Chaperone DnaJ domain protein (ZMO1690) in Zymomonas mobilis

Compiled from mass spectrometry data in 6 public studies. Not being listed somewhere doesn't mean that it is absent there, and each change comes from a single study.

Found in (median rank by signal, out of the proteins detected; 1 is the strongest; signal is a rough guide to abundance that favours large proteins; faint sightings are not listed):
cultured cells | #390 of 1500 (6 studies, 280 to 470)

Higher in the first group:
cellobiose-adapted growth vs glucose growth — extracellular fraction (culture supernatant) of Zymomonas mobilis ZM4 expressing Caulobacter crescentus glycosyl hydrolase GH3 — 2x (n=3)
aerobic vs anaerobic growth, rich medium, growth phase — Zymomonas mobilis ZM4 cells grown in rich medium with glucose — 1.5x (n=3)
aerobic vs anaerobic growth, rich medium, stationary phase — Zymomonas mobilis ZM4 cells grown in rich medium with glucose — 1.6x (n=3)
6 h vs first sample during ammonium-limited shift to N2 fixation — anaerobic minimal-medium cultures of Zymomonas mobilis ZM4 grown on glucose — 1.5x (n=3)
0.8 M ethanol vs untreated minimal medium — Zymomonas mobilis ZM4 cultures grown anaerobically — 1.5x (n=3)
0.1 M isobutanol vs untreated minimal medium — Zymomonas mobilis ZM4 cultures grown anaerobically — 1.7x (n=4)
0.15 M isobutanol vs untreated minimal medium — Zymomonas mobilis ZM4 cultures grown anaerobically — 3x (n=4)